== CELE_Y38F2AR.3 Complex I assembly factor TIMMDC1, mitochondrial, Caenorhabditis elegans [I2HAE1] ==

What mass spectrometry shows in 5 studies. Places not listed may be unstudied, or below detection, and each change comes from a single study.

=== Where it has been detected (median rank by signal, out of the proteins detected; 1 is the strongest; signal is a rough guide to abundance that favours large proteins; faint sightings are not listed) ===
- young adult: #3200 of 5400 (1 study)
- whole animal: #3100 of 5000 (3 studies, 2900 to 3300)

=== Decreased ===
- whole L1 larvae of Caenorhabditis elegans (wild type N2) | UV-B (60 mJ/cm2, 6 h) vs mock treatment | 1.7× (n=5)
- whole L1 larvae of Caenorhabditis elegans lin-52(n771) mutants | UV-B (60 mJ/cm2, 6 h) vs mock treatment | 2.8× (n=5)